## hscA, Chaperone protein HscA, Proteus mirabilis

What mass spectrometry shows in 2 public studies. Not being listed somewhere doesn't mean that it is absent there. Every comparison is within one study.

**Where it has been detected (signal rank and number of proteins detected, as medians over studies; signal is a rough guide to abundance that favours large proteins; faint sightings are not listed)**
cultured cells  rank 390 of 1700 (1 study)
biofilm (Proteus mirabilis with Escherichia coli with Enterococcus faecalis)  rank 2200 of 5700 (1 study)
biofilm (Proteus mirabilis with Enterococcus faecalis)  rank 2200 of 5000 (1 study)
biofilm (Proteus mirabilis with Escherichia coli)  rank 2300 of 5300 (1 study)